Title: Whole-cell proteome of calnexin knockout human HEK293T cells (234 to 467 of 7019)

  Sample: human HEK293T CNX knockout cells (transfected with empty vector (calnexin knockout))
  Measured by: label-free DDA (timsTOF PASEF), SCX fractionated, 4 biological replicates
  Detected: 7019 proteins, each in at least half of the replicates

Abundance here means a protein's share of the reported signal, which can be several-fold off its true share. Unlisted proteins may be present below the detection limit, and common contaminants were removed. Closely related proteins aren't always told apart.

  CDC37, Hsp90 co-chaperone Cdc37 [Q16543]	0.08%
  RANBP1, Ran-specific GTPase-activating protein [P43487]	0.08%
  RPL10, Large ribosomal subunit protein uL16 [P27635]	0.08%
  HPRT1, Hypoxanthine-guanine phosphoribosyltransferase [P00492]	0.08%
  MATR3, Matrin-3 [P43243]	0.079%
  RUVBL1, RuvB-like 1 [Q9Y265]	0.079%
  RPS25, Small ribosomal subunit protein eS25 [P62851]	0.078%
  ARHGDIA, Rho GDP-dissociation inhibitor 1 [P52565]	0.078%
  ILF2, Interleukin enhancer-binding factor 2 [Q12905]	0.078%
  AHSA1, Activator of 90 kDa heat shock protein ATPase homolog 1 [O95433]	0.078%
  LRRC59, Leucine-rich repeat-containing protein 59 [Q96AG4]	0.078%
  SNRPN/SNRPB, Small nuclear ribonucleoprotein-associated protein N [P63162]	0.078%
  EEF1D, Elongation factor 1-delta [P29692]	0.078%
  ILF3, Interleukin enhancer-binding factor 3 [Q12906]	0.077%
  UCHL1, Ubiquitin carboxyl-terminal hydrolase isozyme L1 [P09936]	0.077%
  RPL8, Large ribosomal subunit protein uL2 [P62917]	0.077%
  KHSRP, Far upstream element-binding protein 2 [Q92945]	0.077%
  ATP1A1, Sodium/potassium-transporting ATPase subunit alpha-1 [P05023]	0.077%
  U2AF2, Splicing factor U2AF 65 kDa subunit [P26368]	0.076%
  UBE2I, SUMO-conjugating enzyme UBC9 [P63279]	0.076%
  CAP1, Adenylyl cyclase-associated protein 1 [Q01518]	0.076%
  ERP29, Endoplasmic reticulum resident protein 29 [P30040]	0.075%
  PARK7, Parkinson disease protein 7 [Q99497]	0.075%
  GANAB, Neutral alpha-glucosidase AB [Q14697]	0.075%
  SLC25A5, ADP/ATP translocase 2 [P05141]	0.075%
  PSMB1, Proteasome subunit beta type-1 [P20618]	0.074%
  SLC25A3, Solute carrier family 25 member 3 [Q00325]	0.074%
  SRSF1, Serine/arginine-rich splicing factor 1 [Q07955]	0.073%
  SAE1, SUMO-activating enzyme subunit 1 [Q9UBE0]	0.073%
  PSMD14, 26S proteasome non-ATPase regulatory subunit 14 [O00487]	0.073%
  ERH, Enhancer of rudimentary homolog [P84090]	0.073%
  SURF4, Surfeit locus protein 4 [O15260]	0.073%
  SET/SETSIP, Protein SET [Q01105]	0.072%
  COPS7B, COP9 signalosome complex subunit 7b [Q9H9Q2]	0.072%
  PCBP1, Poly(rC)-binding protein 1 [Q15365]	0.072%
  HMGB2, High mobility group protein B2 [P26583]	0.072%
  LMNB1, Lamin-B1 [P20700]	0.072%
  RPL28, Large ribosomal subunit protein eL28 [P46779]	0.072%
  RPS6, Small ribosomal subunit protein eS6 [P62753]	0.072%
  RPL29, Large ribosomal subunit protein eL29 [P47914]	0.072%
  CALM3/CALM2/CALM1, Calmodulin-3 [P0DP25]	0.071%
  VCL, Vinculin [P18206]	0.071%
  ESD, S-formylglutathione hydrolase [P10768]	0.071%
  EIF3I, Eukaryotic translation initiation factor 3 subunit I [Q13347]	0.07%
  MAPRE1, Microtubule-associated protein RP/EB family member 1 [Q15691]	0.07%
  PSMA2, Proteasome subunit alpha type-2 [P25787]	0.07%
  PSMB4, Proteasome subunit beta type-4 [P28070]	0.07%
  TPR, Nucleoprotein TPR [P12270]	0.07%
  RPL13A, Large ribosomal subunit protein uL13 [P40429]	0.069%
  GART, Trifunctional purine biosynthetic protein adenosine-3 [P22102]	0.069%
  PSMA4, Proteasome subunit alpha type-4 [P25789]	0.069%
  GTF2I, General transcription factor II-I [P78347]	0.069%
  RBBP4, Histone-binding protein RBBP4 [Q09028]	0.068%
  RPS24, Small ribosomal subunit protein eS24 [P62847]	0.068%
  YWHAH, 14-3-3 protein eta [Q04917]	0.068%
  RPL7A, Large ribosomal subunit protein eL8 [P62424]	0.068%
  VIM, Vimentin [P08670]	0.067%
  RPL14, Large ribosomal subunit protein eL14 [P50914]	0.067%
  RPS28, Small ribosomal subunit protein eS28 [P62857]	0.067%
  RPS16, Small ribosomal subunit protein uS9 [P62249]	0.067%
  SLC25A6, ADP/ATP translocase 3 [P12236]	0.067%
  VDAC2, Non-selective voltage-gated ion channel VDAC2 [P45880]	0.066%
  NAP1L4, Nucleosome assembly protein 1-like 4 [Q99733]	0.066%
  RAD23B, UV excision repair protein RAD23 homolog B [P54727]	0.066%
  CPNE1, Copine-1 [Q99829]	0.066%
  PSMD3, 26S proteasome non-ATPase regulatory subunit 3 [O43242]	0.066%
  ARCN1, Coatomer subunit delta [P48444]	0.066%
  EIF3E, Eukaryotic translation initiation factor 3 subunit E [P60228]	0.065%
  PRDX5, Peroxiredoxin-5, mitochondrial [P30044]	0.065%
  SRM, Spermidine synthase [P19623]	0.065%
  RPL11, Large ribosomal subunit protein uL5 [P62913]	0.065%
  RPS10, Small ribosomal subunit protein eS10 [P46783]	0.065%
  RPS12, Small ribosomal subunit protein eS12 [P25398]	0.065%
  DYNC1H1, Cytoplasmic dynein 1 heavy chain 1 [Q14204]	0.064%
  EWSR1, RNA-binding protein EWS [Q01844]	0.064%
  PSMA7, Proteasome subunit alpha type-7 [O14818]	0.064%
  FKBP1A, Peptidyl-prolyl cis-trans isomerase FKBP1A [P62942]	0.064%
  VTA1, Vacuolar protein sorting-associated protein VTA1 homolog [Q9NP79]	0.064%
  HINT1, Adenosine 5'-monophosphoramidase HINT1 [P49773]	0.064%
  HNRNPF, Heterogeneous nuclear ribonucleoprotein F [P52597]	0.063%
  RAB7A, Ras-related protein Rab-7a [P51149]	0.063%
  HNRNPDL, Heterogeneous nuclear ribonucleoprotein D-like [O14979]	0.063%
  FLNA, Filamin-A [P21333]	0.062%
  FUS, RNA-binding protein FUS [P35637]	0.062%
  HADH, Hydroxyacyl-coenzyme A dehydrogenase, mitochondrial [Q16836]	0.062%
  UBE2L3, Ubiquitin-conjugating enzyme E2 L3 [P68036]	0.062%
  RPL17, Large ribosomal subunit protein uL22 [P18621]	0.062%
  MYL6, Myosin light polypeptide 6 [P60660]	0.062%
  DDX3X, ATP-dependent RNA helicase DDX3X [O00571]	0.062%
  PSAT1, Phosphoserine aminotransferase [Q9Y617]	0.062%
  XPO1, Exportin-1 [O14980]	0.062%
  MCM4, DNA replication licensing factor MCM4 [P33991]	0.062%
  LRPPRC, Leucine-rich PPR motif-containing protein, mitochondrial [P42704]	0.062%
  PDCD6IP, Programmed cell death 6-interacting protein [Q8WUM4]	0.061%
  CSTF2, Cleavage stimulation factor subunit 2 [P33240]	0.061%
  H1-2, Histone H1.2 [P16403]	0.061%
  SNRPD2, Small nuclear ribonucleoprotein Sm D2 [P62316]	0.061%
  DDT/DDTL, D-dopachrome decarboxylase [P30046]	0.061%
  EIF2S3/EIF2S3B, Eukaryotic translation initiation factor 2 subunit 3 [P41091]	0.061%
  PSMB5, Proteasome subunit beta type-5 [P28074]	0.061%
  STRAP, Serine-threonine kinase receptor-associated protein [Q9Y3F4]	0.061%
  PRDX4, Peroxiredoxin-4 [Q13162]	0.061%
  WDR33, pre-mRNA 3' end processing protein WDR33 [Q9C0J8]	0.061%
  OLA1, Obg-like ATPase 1 [Q9NTK5]	0.06%
  RAN, GTP-binding nuclear protein Ran [P62826]	0.06%
  RPL6, Large ribosomal subunit protein eL6 [Q02878]	0.06%
  NPEPPS, Puromycin-sensitive aminopeptidase [P55786]	0.06%
  SLC25A11, Mitochondrial 2-oxoglutarate/malate carrier protein [Q02978]	0.06%
  PGD, 6-phosphogluconate dehydrogenase, decarboxylating [P52209]	0.059%
  DHX9, ATP-dependent RNA helicase A [Q08211]	0.059%
  SND1, Staphylococcal nuclease domain-containing protein 1 [Q7KZF4]	0.059%
  ACAT2, Acetyl-CoA acetyltransferase, cytosolic [Q9BWD1]	0.059%
  IPO5, Importin-5 [O00410]	0.059%
  TPM3, Tropomyosin alpha-3 chain [P06753]	0.059%
  RPS13, Small ribosomal subunit protein uS15 [P62277]	0.059%
  PGRMC1, Membrane-associated progesterone receptor component 1 [O00264]	0.059%
  MARCKSL1, MARCKS-related protein [P49006]	0.058%
  SHMT1, Serine hydroxymethyltransferase, cytosolic [P34896]	0.058%
  NSF, Vesicle-fusing ATPase [P46459]	0.058%
  TUBA1C, Tubulin alpha-1C chain [Q9BQE3]	0.058%
  AARS1, Alanine--tRNA ligase, cytoplasmic [P49588]	0.057%
  GMPS, GMP synthase [glutamine-hydrolyzing] [P49915]	0.057%
  RCN1, Reticulocalbin-1 [Q15293]	0.057%
  BANF1, Barrier-to-autointegration factor [O75531]	0.057%
  ABRACL, Costars family protein ABRACL [Q9P1F3]	0.057%
  ATP5F1C, ATP synthase F(1) complex subunit gamma, mitochondrial [P36542]	0.057%
  MCM6, DNA replication licensing factor MCM6 [Q14566]	0.057%
  DDX6, Probable ATP-dependent RNA helicase DDX6 [P26196]	0.057%
  PSMC2, 26S proteasome regulatory subunit 7 [P35998]	0.057%
  APEX1, DNA repair nuclease/redox regulator APEX1 [P27695]	0.056%
  SLC1A5, Neutral amino acid transporter B(0) [Q15758]	0.056%
  RCC1, Regulator of chromosome condensation [P18754]	0.056%
  TMPO, Lamina-associated polypeptide 2, isoform alpha [P42166]	0.056%
  PUF60, Poly(U)-binding-splicing factor PUF60 [Q9UHX1]	0.055%
  PSMA6, Proteasome subunit alpha type-6 [P60900]	0.055%
  PSMC5, 26S proteasome regulatory subunit 8 [P62195]	0.055%
  RPL23A, Large ribosomal subunit protein uL23 [P62750]	0.055%
  NSUN2, RNA cytosine C(5)-methyltransferase NSUN2 [Q08J23]	0.054%
  FKBP3, Peptidyl-prolyl cis-trans isomerase FKBP3 [Q00688]	0.054%
  EPRS1, Bifunctional glutamate/proline--tRNA ligase [P07814]	0.054%
  MTAP, S-methyl-5'-thioadenosine phosphorylase [Q13126]	0.054%
  TLN1, Talin-1 [Q9Y490]	0.054%
  CAPRIN1, Caprin-1 [Q14444]	0.054%
  RIPK2, Receptor-interacting serine/threonine-protein kinase 2 [O43353]	0.054%
  EIF1B, Eukaryotic translation initiation factor 1b [O60739]	0.053%
  ABCE1, ATP-binding cassette sub-family E member 1 [P61221]	0.053%
  HNRNPA3, Heterogeneous nuclear ribonucleoprotein A3 [P51991]	0.053%
  FUBP1, Far upstream element-binding protein 1 [Q96AE4]	0.053%
  FEN1, Flap endonuclease 1 [P39748]	0.053%
  NUP93, Nuclear pore complex protein Nup93 [Q8N1F7]	0.053%
  EIF1AX/EIF1AY, Eukaryotic translation initiation factor 1A, X-chromosomal [P47813]	0.053%
  CCDC124, Coiled-coil domain-containing protein 124 [Q96CT7]	0.053%
  SF1, Splicing factor 1 [Q15637]	0.053%
  EIF3B, Eukaryotic translation initiation factor 3 subunit B [P55884]	0.053%
  DHX15, ATP-dependent RNA helicase DHX15 [O43143]	0.053%
  CIRBP, Cold-inducible RNA-binding protein [Q14011]	0.052%
  PCMT1, Protein-L-isoaspartate(D-aspartate) O-methyltransferase [P22061]	0.052%
  DDB1, DNA damage-binding protein 1 [Q16531]	0.052%
  VAV2, Guanine nucleotide exchange factor VAV2 [P52735]	0.052%
  HNRNPAB, Heterogeneous nuclear ribonucleoprotein A/B [Q99729]	0.052%
  BUB3, Mitotic checkpoint protein BUB3 [O43684]	0.052%
  PSME3, Proteasome activator complex subunit 3 [P61289]	0.051%
  SNRNP200, U5 small nuclear ribonucleoprotein 200 kDa helicase [O75643]	0.051%
  EML4, Echinoderm microtubule-associated protein-like 4 [Q9HC35]	0.051%
  EIF4G1, Eukaryotic translation initiation factor 4 gamma 1 [Q04637]	0.051%
  PSMB7, Proteasome subunit beta type-7 [Q99436]	0.051%
  ECH1, Delta(3,5)-Delta(2,4)-dienoyl-CoA isomerase, mitochondrial [Q13011]	0.051%
  RANGAP1, Ran GTPase-activating protein 1 [P46060]	0.051%
  IQGAP1, Ras GTPase-activating-like protein IQGAP1 [P46940]	0.051%
  EIF3D, Eukaryotic translation initiation factor 3 subunit D [O15371]	0.051%
  CLIC4, Chloride intracellular channel protein 4 [Q9Y696]	0.051%
  MTPN, Myotrophin [P58546]	0.051%
  SNRNP70, U1 small nuclear ribonucleoprotein 70 kDa [P08621]	0.051%
  ALDH18A1, Delta-1-pyrroline-5-carboxylate synthase [P54886]	0.051%
  CSNK2A1/CSNK2A3, Casein kinase II subunit alpha [P68400]	0.051%
  CHMP5, Charged multivesicular body protein 5 [Q9NZZ3]	0.051%
  CPSF6, Cleavage and polyadenylation specificity factor subunit 6 [Q16630]	0.051%
  PSMC6, 26S proteasome regulatory subunit 10B [P62333]	0.05%
  ANP32B, Acidic leucine-rich nuclear phosphoprotein 32 family member B [Q92688]	0.05%
  AIFM1, Apoptosis-inducing factor 1, mitochondrial [O95831]	0.05%
  RPS18, Small ribosomal subunit protein uS13 [P62269]	0.05%
  PSMD8, 26S proteasome non-ATPase regulatory subunit 8 [P48556]	0.05%
  DNPH1, 5-hydroxymethyl-dUMP N-hydrolase [O43598]	0.05%
  SNRPF, Small nuclear ribonucleoprotein F [P62306]	0.05%
  RPS14, Small ribosomal subunit protein uS11 [P62263]	0.05%
  PFAS, Phosphoribosylformylglycinamidine synthase [O15067]	0.049%
  PSMC3, 26S proteasome regulatory subunit 6A [P17980]	0.049%
  NPM3, Nucleoplasmin-3 [O75607]	0.049%
  ATP1B3, Sodium/potassium-transporting ATPase subunit beta-3 [P54709]	0.049%
  CUTA, Protein CutA [O60888]	0.049%
  CAND1, Cullin-associated NEDD8-dissociated protein 1 [Q86VP6]	0.049%
  ADAR, Double-stranded RNA-specific adenosine deaminase [P55265]	0.049%
  ACTN4, Alpha-actinin-4 [O43707]	0.049%
  IPO7, Importin-7 [O95373]	0.049%
  G3BP2, Ras GTPase-activating protein-binding protein 2 [Q9UN86]	0.049%
  PSMD2, 26S proteasome non-ATPase regulatory subunit 2 [Q13200]	0.048%
  TOMM70, Mitochondrial import receptor subunit TOM70 [O94826]	0.048%
  GARS1, Glycine--tRNA ligase [P41250]	0.048%
  ASNS, Asparagine synthetase [glutamine-hydrolyzing] [P08243]	0.048%
  PRPF8, Pre-mRNA-processing-splicing factor 8 [Q6P2Q9]	0.048%
  SUMO2/SUMO4/SUMO3, Small ubiquitin-related modifier 2 [P61956]	0.048%, found in 3 of 4
  SRP14, Signal recognition particle 14 kDa protein [P37108]	0.048%
  ELOC, Elongin-C [Q15369]	0.048%
  PPP1R12A, Protein phosphatase 1 regulatory subunit 12A [O14974]	0.048%
  RHOA, Transforming protein RhoA [P61586]	0.048%
  COPA, Coatomer subunit alpha [P53621]	0.048%
  COPB1, Coatomer subunit beta [P53618]	0.048%
  TNPO1, Transportin-1 [Q92973]	0.048%
  SF3B3, Splicing factor 3B subunit 3 [Q15393]	0.048%
  DDX17, Probable ATP-dependent RNA helicase DDX17 [Q92841]	0.048%
  PSMC1, 26S proteasome regulatory subunit 4 [P62191]	0.047%
  PTMA, Prothymosin alpha [P06454]	0.047%
  HNRNPUL1, Heterogeneous nuclear ribonucleoprotein U-like protein 1 [Q9BUJ2]	0.047%
  IGF2BP1, Insulin-like growth factor 2 mRNA-binding protein 1 [Q9NZI8]	0.047%
  EIF5, Eukaryotic translation initiation factor 5 [P55010]	0.047%
  RBBP7, Histone-binding protein RBBP7 [Q16576]	0.047%
  SNRPG/SNRPGP15, Small nuclear ribonucleoprotein G [P62308]	0.047%
  RCC2, Protein RCC2 [Q9P258]	0.047%
  PSME2, Proteasome activator complex subunit 2 [Q9UL46]	0.047%
  PDHB, Pyruvate dehydrogenase E1 component subunit beta, mitochondrial [P11177]	0.047%
  ERP44, Endoplasmic reticulum resident protein 44 [Q9BS26]	0.047%
  DCTPP1, dCTP pyrophosphatase 1 [Q9H773]	0.047%
  CPNE3, Copine-3 [O75131]	0.047%
  SEC13, Protein SEC13 homolog [P55735]	0.047%
  LRRC47, Leucine-rich repeat-containing protein 47 [Q8N1G4]	0.047%
  HDDC2, 5'-deoxynucleotidase HDDC2 [Q7Z4H3]	0.046%
  IPO9, Importin-9 [Q96P70]	0.046%
  TMED10, Transmembrane emp24 domain-containing protein 10 [P49755]	0.046%
  GLRX3, Glutaredoxin-3 [O76003]	0.046%
  DYNLL1, Dynein light chain 1, cytoplasmic [P63167]	0.046%
  ANP32E, Acidic leucine-rich nuclear phosphoprotein 32 family member E [Q9BTT0]	0.046%
  FLNB, Filamin-B [O75369]	0.046%
  EIF1, Eukaryotic translation initiation factor 1 [P41567]	0.046%
  NDUFAB1, Acyl carrier protein, mitochondrial [O14561]	0.046%